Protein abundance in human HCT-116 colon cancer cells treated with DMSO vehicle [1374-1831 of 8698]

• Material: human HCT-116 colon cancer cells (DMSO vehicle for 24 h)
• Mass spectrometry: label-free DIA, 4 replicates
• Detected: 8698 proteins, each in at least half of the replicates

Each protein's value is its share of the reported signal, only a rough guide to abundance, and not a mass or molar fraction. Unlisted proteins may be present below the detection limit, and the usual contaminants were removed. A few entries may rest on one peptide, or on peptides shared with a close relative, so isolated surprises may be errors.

| gene name | accession | amount (ppm) | seen in |
| --- | --- | --- | --- |
| PDXK | O00764 | 88 | 4/4 |
| WDR46 | O15213 | 88 | 4/4 |
| CLPP | Q16740 | 88 | 4/4 |
| DRAP1 | Q14919 | 88 | 4/4 |
| UGP2 | Q16851 | 88 | 4/4 |
| SUMF2 | Q8NBJ7 | 88 | 4/4 |
| CALD1 | Q05682 | 87 | 4/4 |
| NDUFA11 | Q86Y39 | 87 | 4/4 |
| NIP7 | Q9Y221 | 87 | 4/4 |
| MRPL1 | Q9BYD6 | 87 | 4/4 |
| PHPT1 | Q9NRX4 | 87 | 4/4 |
| PAFAH1B1 | P43034 | 87 | 4/4 |
| HBS1L | Q9Y450 | 87 | 4/4 |
| TRMT10C | Q7L0Y3 | 87 | 4/4 |
| INPP5F | Q9Y2H2 | 87 | 4/4 |
| PBDC1 | Q9BVG4 | 87 | 4/4 |
| ME2 | P23368 | 87 | 4/4 |
| BZW2 | Q9Y6E2 | 87 | 4/4 |
| HGH1 | Q9BTY7 | 87 | 4/4 |
| TKFC | Q3LXA3 | 87 | 4/4 |
| CSTF3 | Q12996 | 87 | 4/4 |
| PTPN1 | P18031 | 87 | 4/4 |
| PPP1R12A | O14974 | 87 | 4/4 |
| AFG3L2 | Q9Y4W6 | 87 | 4/4 |
| SERPINB9 | P50453 | 86 | 4/4 |
| STT3B | Q8TCJ2 | 86 | 4/4 |
| ABCF1 | Q8NE71 | 86 | 4/4 |
| HINT1 | P49773 | 86 | 4/4 |
| UTP4 | Q969X6 | 86 | 4/4 |
| SDF2L1 | Q9HCN8 | 86 | 4/4 |
| MARCKSL1 | P49006 | 86 | 4/4 |
| C8orf82 | Q6P1X6 | 86 | 4/4 |
| PPP1CA | P62136 | 86 | 4/4 |
| DNM1L | O00429 | 86 | 4/4 |
| PTPN11 | Q06124 | 86 | 4/4 |
| MRPS27 | Q92552 | 86 | 4/4 |
| DCTN1 | Q14203 | 86 | 4/4 |
| MRPL39 | Q9NYK5 | 86 | 4/4 |
| PPP3CA | Q08209 | 86 | 4/4 |
| UGDH | O60701 | 86 | 4/4 |
| GLG1 | Q92896 | 85 | 4/4 |
| NDUFS1 | P28331 | 85 | 4/4 |
| RER1 | O15258 | 85 | 4/4 |
| GIGYF2 | Q6Y7W6 | 85 | 4/4 |
| NECAP1 | Q8NC96 | 85 | 4/4 |
| RNF40/RNF20 | O75150 | 85 | 4/4 |
| LPP | Q93052 | 85 | 4/4 |
| TMED2 | Q15363 | 85 | 4/4 |
| PHLDA2 | Q53GA4 | 85 | 4/4 |
| BOP1 | Q14137 | 85 | 4/4 |
| ECHDC1 | Q9NTX5 | 85 | 4/4 |
| MTHFS | P49914 | 85 | 4/4 |
| TUBB2A | Q13885 | 85 | 4/4 |
| CAST | P20810 | 85 | 4/4 |
| RPF1 | Q9H9Y2 | 85 | 4/4 |
| CDC5L | Q99459 | 84 | 4/4 |
| MVD | P53602 | 84 | 4/4 |
| PFDN4 | Q9NQP4 | 84 | 4/4 |
| UBQLN1 | Q9UMX0 | 84 | 4/4 |
| SBDS | Q9Y3A5 | 84 | 4/4 |
| SMIM20 | Q8N5G0 | 84 | 4/4 |
| COPE | O14579 | 84 | 4/4 |
| COPS6 | Q7L5N1 | 84 | 4/4 |
| MRPS18A | Q9NVS2 | 84 | 4/4 |
| MRPS30 | Q9NP92 | 84 | 4/4 |
| PGLS | O95336 | 84 | 4/4 |
| MT1E | P04732 | 84 | 4/4 |
| ACTR1B | P42025 | 84 | 4/4 |
| POLR2H | P52434 | 84 | 4/4 |
| MTCH2 | Q9Y6C9 | 84 | 4/4 |
| CHCHD3 | Q9NX63 | 84 | 4/4 |
| DPP3 | Q9NY33 | 84 | 4/4 |
| RRP9 | O43818 | 83 | 4/4 |
| PKP3 | Q9Y446 | 83 | 4/4 |
| SMARCD2 | Q92925 | 83 | 4/4 |
| PSMD9 | O00233 | 83 | 4/4 |
| PRPS1 | P60891 | 83 | 4/4 |
| RECQL | P46063 | 83 | 4/4 |
| UROD | P06132 | 83 | 4/4 |
| IPO4 | Q8TEX9 | 83 | 4/4 |
| NUP88 | Q99567 | 83 | 4/4 |
| BAIAP2 | Q9UQB8 | 83 | 4/4 |
| TIA1/TIAL1 | P31483 | 83 | 4/4 |
| PLD3 | Q8IV08 | 83 | 4/4 |
| PARN | O95453 | 82 | 4/4 |
| DIAPH1 | O60610 | 82 | 4/4 |
| FTSJ3 | Q8IY81 | 82 | 4/4 |
| SPTAN1 | Q13813 | 82 | 4/4 |
| CYFIP1/CYFIP2 | Q7L576 | 82 | 4/4 |
| PRPF6 | O94906 | 82 | 4/4 |
| OTUB1 | Q96FW1 | 82 | 4/4 |
| ALDH3A2 | P51648 | 82 | 4/4 |
| TTC1 | Q99614 | 82 | 4/4 |
| ELAC2 | Q9BQ52 | 82 | 4/4 |
| CLPX | O76031 | 82 | 4/4 |
| PNPO | Q9NVS9 | 82 | 4/4 |
| TRIP6 | Q15654 | 82 | 4/4 |
| APMAP | Q9HDC9 | 82 | 4/4 |
| PMPCB | O75439 | 82 | 4/4 |
| PSPH | P78330 | 82 | 4/4 |
| SON | P18583 | 82 | 4/4 |
| PDCD11 | Q14690 | 82 | 4/4 |
| UBAP2 | Q5T6F2 | 82 | 4/4 |
| UBE2C | O00762 | 81 | 4/4 |
| CUTC | Q9NTM9 | 81 | 4/4 |
| RBM26 | Q5T8P6 | 81 | 4/4 |
| MRPL21 | Q7Z2W9 | 81 | 4/4 |
| YME1L1 | Q96TA2 | 81 | 4/4 |
| PSMB2 | P49721 | 81 | 4/4 |
| AGPS | O00116 | 81 | 4/4 |
| ALDH6A1 | Q02252 | 81 | 4/4 |
| GRHPR | Q9UBQ7 | 81 | 4/4 |
| METAP1 | P53582 | 81 | 4/4 |
| LLGL1 | Q15334 | 81 | 4/4 |
| IMP3 | Q9NV31 | 81 | 4/4 |
| NDUFA10 | O95299 | 81 | 4/4 |
| GAA | P10253 | 81 | 4/4 |
| NAA16/NAA15 | Q6N069 | 80 | 4/4 |
| TMEM109 | Q9BVC6 | 80 | 4/4 |
| GNG10 | P50151 | 80 | 4/4 |
| MCRIP1 | C9JLW8 | 80 | 4/4 |
| ECHS1 | P30084 | 80 | 4/4 |
| DHX37 | Q8IY37 | 80 | 4/4 |
| NAE1 | Q13564 | 80 | 4/4 |
| FECH | P22830 | 80 | 4/4 |
| MRPL13 | Q9BYD1 | 80 | 4/4 |
| FAT1 | Q14517 | 80 | 4/4 |
| UBE2H | P62256 | 80 | 4/4 |
| RAB10 | P61026 | 80 | 4/4 |
| UQCR10 | Q9UDW1 | 80 | 4/4 |
| NUP188 | Q5SRE5 | 80 | 4/4 |
| H2AC4/H2AC18/H2AC25/… | P04908 | 80 | 4/4 |
| PLCB3 | Q01970 | 80 | 4/4 |
| EIF1AY/EIF1AX | O14602 | 80 | 4/4 |
| SRP72 | O76094 | 80 | 4/4 |
| AP2A2/AP2A1 | O94973 | 80 | 4/4 |
| ITGA5 | P08648 | 80 | 4/4 |
| ERLIN1/ERLIN2 | O75477 | 79 | 4/4 |
| ZFAND1 | Q8TCF1 | 79 | 4/4 |
| PDE12 | Q6L8Q7 | 79 | 4/4 |
| PREB | Q9HCU5 | 79 | 4/4 |
| BYSL | Q13895 | 79 | 4/4 |
| WDR74 | Q6RFH5 | 79 | 4/4 |
| EFHD2 | Q96C19 | 79 | 4/4 |
| SNX2 | O60749 | 79 | 4/4 |
| GPN1 | Q9HCN4 | 79 | 4/4 |
| SUMO1 | P63165 | 78 | 4/4 |
| AP3B1 | O00203 | 78 | 4/4 |
| NDUFA9 | Q16795 | 78 | 4/4 |
| DYNC1LI1 | Q9Y6G9 | 78 | 4/4 |
| ECPAS | Q5VYK3 | 78 | 4/4 |
| EDF1 | O60869 | 78 | 4/4 |
| CSNK2A2 | P19784 | 78 | 4/4 |
| MAL2 | Q969L2 | 78 | 4/4 |
| HUWE1 | Q7Z6Z7 | 78 | 4/4 |
| U2SURP | O15042 | 78 | 4/4 |
| FAM98A | Q8NCA5 | 78 | 4/4 |
| KPNA5/KPNA6/KPNA1 | O15131 | 77 | 4/4 |
| DDX24 | Q9GZR7 | 77 | 4/4 |
| SPR | P35270 | 77 | 4/4 |
| GPX1 | P07203 | 77 | 4/4 |
| ARPP19 | P56211 | 77 | 4/4 |
| EHD1/EHD2 | Q9H4M9 | 77 | 4/4 |
| ZFR | Q96KR1 | 77 | 4/4 |
| NT5DC1 | Q5TFE4 | 77 | 4/4 |
| ARPC5L | Q9BPX5 | 77 | 4/4 |
| ERCC3 | P19447 | 77 | 4/4 |
| PDS5A | Q29RF7 | 77 | 4/4 |
| SLC16A1 | P53985 | 77 | 4/4 |
| EHD4 | Q9H223 | 77 | 4/4 |
| LARP4 | Q71RC2 | 76 | 4/4 |
| RRBP1 | Q9P2E9 | 76 | 4/4 |
| RAB35 | Q15286 | 76 | 4/4 |
| MRPL58 | Q14197 | 76 | 4/4 |
| RDX | P35241 | 76 | 4/4 |
| NDUFS2 | O75306 | 76 | 4/4 |
| AGK | Q53H12 | 76 | 4/4 |
| MRPS10 | P82664 | 76 | 4/4 |
| EPHA2 | P29317 | 76 | 4/4 |
| UCK2 | Q9BZX2 | 76 | 4/4 |
| RBM25 | P49756 | 76 | 4/4 |
| CKAP5 | Q14008 | 76 | 4/4 |
| POLR1D | P0DPB6 | 76 | 4/4 |
| GSN | P06396 | 76 | 4/4 |
| DNPH1 | O43598 | 76 | 4/4 |
| DCAF13 | Q9NV06 | 76 | 4/4 |
| CTSC | P53634 | 76 | 4/4 |
| WDR36 | Q8NI36 | 76 | 4/4 |
| TFAM | Q00059 | 75 | 4/4 |
| MT-ATP6 | P00846 | 75 | 4/4 |
| MAPT | P10636 | 75 | 4/4 |
| ARFIP1 | P53367 | 75 | 4/4 |
| VKORC1 | Q9BQB6 | 75 | 4/4 |
| NUDT2 | P50583 | 75 | 4/4 |
| COX20 | Q5RI15 | 75 | 4/4 |
| POLR1E | Q9GZS1 | 75 | 4/4 |
| SMS | P52788 | 75 | 4/4 |
| LIG1 | P18858 | 75 | 4/4 |
| MRPS5 | P82675 | 75 | 4/4 |
| ALCAM | Q13740 | 75 | 4/4 |
| CTSZ | Q9UBR2 | 75 | 4/4 |
| REEP5 | Q00765 | 75 | 4/4 |
| SRSF5 | Q13243 | 74 | 4/4 |
| HEXB | P07686 | 74 | 4/4 |
| ERI1 | Q8IV48 | 74 | 4/4 |
| CTDNEP1 | O95476 | 74 | 4/4 |
| SPCS2 | Q15005 | 74 | 4/4 |
| EXOSC9 | Q06265 | 74 | 4/4 |
| TOMM34 | Q15785 | 74 | 4/4 |
| PPP4C/PPP2CB/PPP2CA | P60510 | 74 | 4/4 |
| PRPF4 | O43172 | 74 | 4/4 |
| PRRC2C | Q9Y520 | 74 | 4/4 |
| NDUFB8 | O95169 | 74 | 4/4 |
| PYM1 | Q9BRP8 | 74 | 4/4 |
| KLC1 | Q07866 | 74 | 4/4 |
| PGRMC2 | O15173 | 74 | 4/4 |
| IDH3B | O43837 | 74 | 4/4 |
| LRBA | P50851 | 74 | 4/4 |
| PPIG | Q13427 | 74 | 4/4 |
| TBL3 | Q12788 | 74 | 4/4 |
| RIOX2 | Q8IUF8 | 74 | 4/4 |
| ARF6 | P62330 | 74 | 4/4 |
| PPIH | O43447 | 74 | 4/4 |
| ATP6V1E1 | P36543 | 73 | 4/4 |
| LIN7C | Q9NUP9 | 73 | 4/4 |
| ABHD14B | Q96IU4 | 73 | 4/4 |
| SMN1 | Q16637 | 73 | 4/4 |
| WBP11 | Q9Y2W2 | 73 | 4/4 |
| PLOD1 | Q02809 | 73 | 4/4 |
| STK24 | Q9Y6E0 | 73 | 4/4 |
| ATAD2 | Q6PL18 | 73 | 4/4 |
| RFC5 | P40937 | 73 | 4/4 |
| POP1 | Q99575 | 73 | 4/4 |
| MAK16 | Q9BXY0 | 73 | 4/4 |
| TMA16 | Q96EY4 | 73 | 4/4 |
| RRS1 | Q15050 | 73 | 4/4 |
| COTL1 | Q14019 | 73 | 4/4 |
| TIMM50 | Q3ZCQ8 | 73 | 4/4 |
| CDK2 | P24941 | 73 | 4/4 |
| PEX14 | O75381 | 73 | 4/4 |
| FOXK1 | P85037 | 73 | 4/4 |
| RABL6 | Q3YEC7 | 73 | 4/4 |
| MRPL3 | P09001 | 73 | 4/4 |
| SH3BP1 | Q9Y3L3 | 72 | 4/4 |
| LUC7L3 | O95232 | 72 | 4/4 |
| ZNF622 | Q969S3 | 72 | 4/4 |
| CHD3/CHD4/CHD5 | Q12873 | 72 | 4/4 |
| OGT | O15294 | 72 | 4/4 |
| ARL3 | P36405 | 72 | 4/4 |
| PACSIN2 | Q9UNF0 | 72 | 4/4 |
| LANCL1 | O43813 | 72 | 4/4 |
| NSUN4 | Q96CB9 | 72 | 4/4 |
| CPSF1 | Q10570 | 72 | 4/4 |
| TMEM70 | Q9BUB7 | 72 | 4/4 |
| NDUFA12 | Q9UI09 | 72 | 4/4 |
| ARHGAP5 | Q13017 | 72 | 4/4 |
| LAMTOR1 | Q6IAA8 | 72 | 4/4 |
| DCP1A | Q9NPI6 | 72 | 4/4 |
| DNAAF5 | Q86Y56 | 72 | 4/4 |
| HIGD1A | Q9Y241 | 72 | 4/4 |
| ACACA | Q13085 | 72 | 4/4 |
| PLOD3 | O60568 | 72 | 4/4 |
| UBLCP1 | Q8WVY7 | 71 | 4/4 |
| NAPRT | Q6XQN6 | 71 | 4/4 |
| GFPT2/GFPT1 | O94808 | 71 | 4/4 |
| NDUFB11 | Q9NX14 | 71 | 4/4 |
| VPS29 | Q9UBQ0 | 71 | 4/4 |
| CUL3 | Q13618 | 71 | 4/4 |
| RABGGTA | Q92696 | 71 | 4/4 |
| HLA-H | P01893 | 71 | 4/4 |
| CPSF2 | Q9P2I0 | 71 | 4/4 |
| DENR | O43583 | 71 | 4/4 |
| EXOSC10 | Q01780 | 71 | 4/4 |
| ACOT9 | Q9Y305 | 71 | 4/4 |
| UBXN1 | Q04323 | 71 | 4/4 |
| URB1 | O60287 | 71 | 4/4 |
| AAAS | Q9NRG9 | 71 | 4/4 |
| HMGCS1 | Q01581 | 71 | 4/4 |
| CISD2 | Q8N5K1 | 71 | 4/4 |
| GNAS | P63092 | 71 | 4/4 |
| DECR1 | Q16698 | 71 | 4/4 |
| TNPO2 | O14787 | 71 | 4/4 |
| HELLS | Q9NRZ9 | 71 | 4/4 |
| PYGB | P11216 | 71 | 4/4 |
| TIMM8A | O60220 | 71 | 4/4 |
| GPRC5A | Q8NFJ5 | 71 | 4/4 |
| WDR33 | Q9C0J8 | 71 | 4/4 |
| MAPK1IP1L | Q8NDC0 | 71 | 4/4 |
| RELA | Q04206 | 70 | 4/4 |
| SLC16A3 | O15427 | 70 | 4/4 |
| GMFB | P60983 | 70 | 4/4 |
| SART3 | Q15020 | 70 | 4/4 |
| DIMT1 | Q9UNQ2 | 70 | 4/4 |
| CYRIA/CYRIB | Q9H0Q0 | 70 | 4/4 |
| SEC23B | Q15437 | 70 | 4/4 |
| PROCR | Q9UNN8 | 70 | 4/4 |
| GAPVD1 | Q14C86 | 70 | 4/4 |
| RO60 | P10155 | 70 | 4/4 |
| PABPN1 | Q86U42 | 70 | 4/4 |
| PALLD | Q8WX93 | 70 | 4/4 |
| STT3A/STT3B | P46977 | 70 | 4/4 |
| NUP155 | O75694 | 70 | 4/4 |
| FAM120A | Q9NZB2 | 70 | 4/4 |
| PPP5C | P53041 | 70 | 4/4 |
| HLTF | Q14527 | 70 | 4/4 |
| NUP160 | Q12769 | 70 | 4/4 |
| ESYT1 | Q9BSJ8 | 70 | 4/4 |
| EXOSC4 | Q9NPD3 | 70 | 4/4 |
| PCID2 | Q5JVF3 | 70 | 4/4 |
| ATAD1 | Q8NBU5 | 70 | 4/4 |
| NACC1 | Q96RE7 | 70 | 4/4 |
| SYAP1 | Q96A49 | 69 | 4/4 |
| XPO4 | Q9C0E2 | 69 | 4/4 |
| COPS2 | P61201 | 69 | 4/4 |
| AP2M1 | Q96CW1 | 69 | 4/4 |
| ARL1 | P40616 | 69 | 4/4 |
| BID | P55957 | 69 | 4/4 |
| UGGT1 | Q9NYU2 | 69 | 4/4 |
| CDC27 | P30260 | 69 | 4/4 |
| NOC4L | Q9BVI4 | 69 | 4/4 |
| NUP205 | Q92621 | 69 | 4/4 |
| OGFR | Q9NZT2 | 69 | 4/4 |
| TAX1BP3 | O14907 | 69 | 4/4 |
| LSR | Q86X29 | 69 | 4/4 |
| SCAMP3 | O14828 | 69 | 4/4 |
| NDUFB4 | O95168 | 69 | 4/4 |
| GCLM | P48507 | 69 | 4/4 |
| DDAH1 | O94760 | 69 | 4/4 |
| CPD | O75976 | 68 | 4/4 |
| COX17 | Q14061 | 68 | 4/4 |
| GNG12 | Q9UBI6 | 68 | 4/4 |
| SEPTIN11 | Q9NVA2 | 68 | 4/4 |
| DRG1 | Q9Y295 | 68 | 4/4 |
| PALM2AKAP2 | Q9Y2D5 | 68 | 4/4 |
| SUCLA2 | Q9P2R7 | 68 | 4/4 |
| NDUFA5 | Q16718 | 68 | 4/4 |
| NUP35 | Q8NFH5 | 68 | 4/4 |
| SUPV3L1 | Q8IYB8 | 68 | 4/4 |
| SAMM50 | Q9Y512 | 68 | 4/4 |
| XPO5 | Q9HAV4 | 68 | 4/4 |
| LDHAL6B | Q9BYZ2 | 68 | 3/4 |
| GFM1 | Q96RP9 | 68 | 4/4 |
| ACIN1 | Q9UKV3 | 68 | 4/4 |
| YTHDF1 | Q9BYJ9 | 68 | 4/4 |
| CMPK1 | P30085 | 68 | 4/4 |
| SMCHD1 | A6NHR9 | 68 | 4/4 |
| EIF2B4 | Q9UI10 | 67 | 4/4 |
| SHMT1/SHMT2 | P34896 | 67 | 4/4 |
| AHCYL1/AHCYL2 | O43865 | 67 | 4/4 |
| CCDC134 | Q9H6E4 | 67 | 4/4 |
| NPTN | Q9Y639 | 67 | 4/4 |
| RPA3 | P35244 | 67 | 4/4 |
| ITPK1 | Q13572 | 67 | 4/4 |
| PPID | Q08752 | 67 | 4/4 |
| STX7 | O15400 | 67 | 4/4 |
| PPP2R2A/PPP2R2D | P63151 | 67 | 4/4 |
| CPNE1 | Q99829 | 67 | 4/4 |
| ATP6V0D1 | P61421 | 67 | 4/4 |
| EXOSC8 | Q96B26 | 67 | 4/4 |
| EXOSC7 | Q15024 | 67 | 4/4 |
| SF3B5 | Q9BWJ5 | 67 | 4/4 |
| GGH | Q92820 | 67 | 4/4 |
| DTYMK | P23919 | 67 | 4/4 |
| YY2 | O15391 | 67 | 4/4 |
| GORASP2 | Q9H8Y8 | 67 | 4/4 |
| EIF3J | O75822 | 66 | 4/4 |
| EIF4G3/EIF4G1 | O43432 | 66 | 4/4 |
| DNAJC7 | Q99615 | 66 | 4/4 |
| EDC4 | Q6P2E9 | 66 | 4/4 |
| DCK | P27707 | 66 | 4/4 |
| GNL1 | P36915 | 66 | 4/4 |
| STRN4 | Q9NRL3 | 66 | 4/4 |
| SARS2 | Q9NP81 | 66 | 4/4 |
| COA7 | Q96BR5 | 66 | 4/4 |
| NELFA | Q9H3P2 | 66 | 4/4 |
| SLC25A1 | P53007 | 66 | 4/4 |
| TUBG1 | P23258 | 66 | 4/4 |
| AP3M1 | Q9Y2T2 | 66 | 4/4 |
| SEC31A | O94979 | 66 | 4/4 |
| PLK1 | P53350 | 66 | 4/4 |
| ME1 | P48163 | 66 | 4/4 |
| BMS1 | Q14692 | 66 | 4/4 |
| TRIM72 | Q6ZMU5 | 65 | 4/4 |
| KLHDC4 | Q8TBB5 | 65 | 4/4 |
| NUP153 | P49790 | 65 | 4/4 |
| ACO1 | P21399 | 65 | 4/4 |
| LLPH | Q9BRT6 | 65 | 4/4 |
| CDK5RAP3 | Q96JB5 | 65 | 4/4 |
| DDRGK1 | Q96HY6 | 65 | 4/4 |
| MFAP1 | P55081 | 65 | 4/4 |
| SMNDC1 | O75940 | 65 | 4/4 |
| WDR75 | Q8IWA0 | 65 | 4/4 |
| SMC3 | Q9UQE7 | 65 | 4/4 |
| CFAP20 | Q9Y6A4 | 65 | 4/4 |
| KRR1 | Q13601 | 65 | 4/4 |
| CCZ1B/CCZ1 | P86790 | 65 | 4/4 |
| IWS1 | Q96ST2 | 65 | 4/4 |
| NFKB2 | Q00653 | 65 | 4/4 |
| DIS3 | Q9Y2L1 | 65 | 4/4 |
| HEBP1 | Q9NRV9 | 65 | 4/4 |
| SRA1 | Q9HD15 | 65 | 4/4 |
| HIBADH | P31937 | 65 | 4/4 |
| NRAS/KRAS | P01111 | 65 | 4/4 |
| COPS3 | Q9UNS2 | 64 | 4/4 |
| RBM22 | Q9NW64 | 64 | 4/4 |
| EPS15L1 | Q9UBC2 | 64 | 4/4 |
| MIX23 | Q4VC31 | 64 | 4/4 |
| AKAP8 | O43823 | 64 | 4/4 |
| ENAH | Q8N8S7 | 64 | 4/4 |
| NFU1 | Q9UMS0 | 64 | 4/4 |
| RIDA | P52758 | 64 | 4/4 |
| GTF2B | Q00403 | 64 | 4/4 |
| OCIAD1 | Q9NX40 | 64 | 4/4 |
| RMDN3 | Q96TC7 | 64 | 4/4 |
| UNC45A | Q9H3U1 | 64 | 4/4 |
| ENSA | O43768 | 64 | 4/4 |
| OGDH | Q02218 | 64 | 4/4 |
| NT5C2 | P49902 | 64 | 4/4 |
| GATD3 | P0DPI2 | 64 | 4/4 |
| PIN1 | Q13526 | 64 | 4/4 |
| COPZ1 | P61923 | 64 | 4/4 |
| PARP12 | Q9H0J9 | 64 | 4/4 |
| MRPL9 | Q9BYD2 | 64 | 4/4 |
| VPS4A | Q9UN37 | 64 | 4/4 |
| ESYT2 | A0FGR8 | 64 | 4/4 |
| CTSL | P07711 | 63 | 4/4 |
| MSH6 | P52701 | 63 | 4/4 |
| VPS28 | Q9UK41 | 63 | 4/4 |
| SYMPK | Q92797 | 63 | 4/4 |
| SUPT4H1 | P63272 | 63 | 4/4 |
| NDRG3 | Q9UGV2 | 63 | 4/4 |
| IGF2BP3/IGF2BP2 | O00425 | 63 | 4/4 |
| CLTA | P09496 | 63 | 4/4 |
| NRDC | O43847 | 63 | 4/4 |
| SDAD1 | Q9NVU7 | 63 | 4/4 |
| MAP2 | P11137 | 63 | 4/4 |
| MORF4L2/MORF4L1 | Q15014 | 63 | 4/4 |
| ADD3 | Q9UEY8 | 63 | 4/4 |
| ATP6V1C1 | P21283 | 63 | 4/4 |
| PTCD3 | Q96EY7 | 63 | 4/4 |
| SRPRB | Q9Y5M8 | 63 | 4/4 |
| MRPL46 | Q9H2W6 | 63 | 4/4 |
| AFG2A | Q8NB90 | 63 | 4/4 |
| PRRC2A | P48634 | 63 | 4/4 |
| TRMT5 | Q32P41 | 63 | 4/4 |
| MAP2K4 | P45985 | 63 | 4/4 |
| ITPA | Q9BY32 | 63 | 4/4 |
| RBP7 | Q96R05 | 62 | 4/4 |
| POLR2E | P19388 | 62 | 4/4 |
| NCKAP1 | Q9Y2A7 | 62 | 4/4 |
| PPAN | Q9NQ55 | 62 | 4/4 |
| BLVRA | P53004 | 62 | 4/4 |
| PITPNA | Q00169 | 62 | 4/4 |
| MBD2 | Q9UBB5 | 62 | 4/4 |
| DDX23 | Q9BUQ8 | 62 | 4/4 |
| SMC1A | Q14683 | 62 | 4/4 |
| MED27 | Q6P2C8 | 62 | 4/4 |
| NOL7 | Q9UMY1 | 62 | 4/4 |